**Glutaredoxin-like protein NrdH (nrdH), Escherichia coli**

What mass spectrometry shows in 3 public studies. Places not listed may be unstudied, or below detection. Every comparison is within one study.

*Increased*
- uropathogenic Escherichia coli CFT073 cells grown in MOPS glucose minimal medium; fur ryhB double deletion vs wild type, aerobic growth: 13-fold (n=3)
- Escherichia coli K-12 MG1655 cells grown in MOPS glucose minimal medium; fur deletion vs wild type, aerobic growth: 50-fold (n=3)
- Escherichia coli K-12 MG1655 cells grown in MOPS glucose minimal medium; fur ryhB double deletion vs wild type, aerobic growth: 47-fold (n=3)
- Escherichia coli BW25113 cells grown anaerobically in LB with nitrate; 2,2'-dipyridyl (iron chelation) vs no chelator, in tusA deletion: quantified only in ΔtusA + dipyridyl (n=3)
- Escherichia coli BW25113 cells grown in Mueller Hinton broth, stationary phase; tolC ybjP double deletion vs wild type, stationary phase: 1.8-fold (n=3)